**Homo sapiens SCN3B, Sodium channel regulatory subunit beta-3**

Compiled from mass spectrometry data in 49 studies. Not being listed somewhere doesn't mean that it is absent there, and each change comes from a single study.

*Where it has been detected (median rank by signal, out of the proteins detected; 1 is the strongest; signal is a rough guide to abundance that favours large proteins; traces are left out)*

temporal cortex — rank 950 of 4800 (2 studies, 580 to 1300)
cerebrospinal fluid — rank 630 of 1100 (7 studies, 520 to 820)
cerebral cortex — rank 1500 of 5500 (4 studies, 1100 to 2300)
urine — rank 920 of 2100 (4 studies, 580 to 1000)
substantia nigra — rank 1600 of 5000 (2 studies, 1600 to 1700)
middle temporal gyrus — rank 1400 of 3200 (1 study)
premotor cortex — rank 1600 of 3700 (1 study)
induced neurons — rank 2600 of 7800 (2 studies, 1800 to 3500)
sensorimotor cortex — rank 1800 of 3200 (1 study)
iPSC-derived neurons — rank 2900 of 6900 (3 studies, 2100 to 4300)
hippocampus — rank 2700 of 4800 (3 studies, 2100 to 3500)
iPSC-derived cortical neurons — rank 2600 of 4600 (1 study)
iPSC-derived midbrain dopaminergic neurons — rank 3200 of 6800 (2 studies, 2600 to 3800)
cortical organoids — rank 3000 of 5500 (2 studies, 2900 to 3100)
perirhinal cortex — rank 3100 of 4900 (1 study)
NB1 cells — rank 4000 of 8300 (2 studies, 3800 to 4300)
CA1 region of hippocampus — rank 3300 of 5300 (1 study)
entorhinal cortex — rank 3100 of 4800 (1 study)
iPSC-derived dopaminergic neurons — rank 4600 of 8800 (1 study)
hippocampal graft (Homo sapiens with Mus musculus) — rank 4300 of 7600 (1 study)
iPSC-derived neuronal cells — rank 4600 of 7600 (1 study)
prefrontal cortex — rank 5200 of 8500 (1 study)

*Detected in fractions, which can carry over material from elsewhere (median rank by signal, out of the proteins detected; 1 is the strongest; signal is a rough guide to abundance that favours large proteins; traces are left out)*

neuroblastoma xenograft, plasma membrane — rank 1000 of 4400 (1 study)
SK-N-BE(2)-C cells, plasma membrane — rank 1400 of 4900 (1 study)

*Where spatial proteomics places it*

plasma membrane — iNeurons

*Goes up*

development group (neonates and infants) vs children and adults — brain microvessels isolated from post-mortem human cortex — 4.1x (n=10)
day 70 vs day 0 of differentiation — human cerebral organoids derived from stem cells — 2.8x (n=4)
day 120 vs day 0 of differentiation — human cerebral organoids derived from stem cells — 3.2x (n=4)
cortical organoids (IDMA medium) vs undifferentiated iPSCs — 10-week cortical organoids differentiated from human induced pluripotent stem cells vs human induced pluripotent stem cells (UCLiOO017-A-1 line) — quantified only in IDMA organoid (n=3)
cortical organoids (BrainPhys medium) vs undifferentiated iPSCs — 10-week cortical organoids differentiated from human induced pluripotent stem cells vs human induced pluripotent stem cells (UCLiOO017-A-1 line) — quantified only in BrainPhys organoid (n=3)
14 days of differentiation (PBS) vs undifferentiated — human neural stem cells differentiated in culture for 14 days vs human neural stem cells in culture — quantified only in PBS (n=3)
Ngn2-induced neurons (18 days) vs hiPSCs — human hiPSC-derived Ngn2-induced neurons vs human hiPSCs — 85x (n=2)
9 days of differentiation vs undifferentiated iPSCs — human iPSC-derived NGN2-induced glial-free excitatory neurons (igNeurons) differentiated from iPSCs — quantified only in Day 9 (n=3)
day 40 neurons vs undifferentiated iPSCs — human iPSC-derived NGN2-induced glial-free excitatory neurons (igNeurons) differentiated from iPSCs — quantified only in Day 40 (n=3)
day 7 of neuronal induction vs undifferentiated iPSCs — human iPSC-derived cells carrying doxycycline-inducible NGN2, cultured feeder-free — quantified only in Day 7 neurons (n=3)
day 14 of neuronal induction vs undifferentiated iPSCs — human iPSC-derived cells carrying doxycycline-inducible NGN2, cultured feeder-free — quantified only in Day 14 neurons (n=3)
day 14 of neuronal differentiation vs undifferentiated iPSCs — human KOLF2.1J iPSCs differentiated into neurons in culture — quantified only in day 14 (n=5)
day 21 of neuronal differentiation vs undifferentiated iPSCs — human KOLF2.1J iPSCs differentiated into neurons in culture — quantified only in day 21 (n=5)
day 28 of neuronal differentiation vs undifferentiated iPSCs — human KOLF2.1J iPSCs differentiated into neurons in culture — quantified only in day 28 (n=5)
ALKAL2 with lorlatinib vs ALKAL2 alone, 24 h — human NB1 neuroblastoma cells — 1.7x (n=2)
day 90 vs day 60 — intact dorsal forebrain-enriched telencephalic organoids grown from human H9 embryonic stem cells — 1.6x (n=3)

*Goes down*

HSV-1 (MOI 0.1, 5 days) vs mock infection — human iPSC-derived (KOLF2.1J) neurons differentiated for 21 days — 1.7x (n=3)
HSV-1 (MOI 1, 5 days) vs mock infection — human iPSC-derived (KOLF2.1J) neurons differentiated for 21 days — 1.9x (n=3)
ALKAL2 (24 h) vs untreated — human NB1 neuroblastoma cells — 1.7x (n=2)
semantic dementia vs non-demented controls — laser-microdissected grey matter of temporal cortex from human post-mortem brain — 1.6x (n=22)

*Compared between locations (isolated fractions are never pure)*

density fraction 8 vs fraction 1 — extracellular vesicles isolated by density gradient from postmortem brain tissue of individuals with Alzheimer's disease — 2.3x lower (n=5)
isolated cerebral vessels vs bulk cortical tissue — cortical brain tissue of healthy adult humans — 9.6x lower (n=4)
extracellular vesicles vs input CSF — Homo sapiens cerebrospinal fluid — quantified only in input CSF (n=2, technical repeats)